VIT_08s0040g02490, Ras-related protein RABE1c, Vitis vinifera

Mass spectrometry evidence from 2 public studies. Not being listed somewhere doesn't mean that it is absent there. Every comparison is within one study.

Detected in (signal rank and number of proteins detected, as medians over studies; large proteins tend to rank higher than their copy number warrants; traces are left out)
  leaf petiole; #1400 of 3900 (1 study)
  leaf petiole (Vitis vinifera with Grapevine red blotch virus); #1600 of 4000 (1 study)

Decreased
  veraison vs pre-veraison, in berry mesocarp of Niagara Rosada grapevine: 1.5× (n=3)
  post-veraison vs pre-veraison, in berry mesocarp of Niagara Rosada grapevine: 2.7× (n=3)
  post-veraison vs veraison, in berry mesocarp of Niagara Rosada grapevine: 1.7× (n=3)